Bos taurus Uncharacterized protein (G5E6Q3)

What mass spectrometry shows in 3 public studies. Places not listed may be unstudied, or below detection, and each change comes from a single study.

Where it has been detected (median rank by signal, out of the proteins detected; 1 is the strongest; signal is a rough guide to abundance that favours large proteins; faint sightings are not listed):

  cumulus cells  #920 of 2100 (1 study)
  anterior pituitary  #1900 of 3800 (1 study)
  testis  #2700 of 4400 (1 study)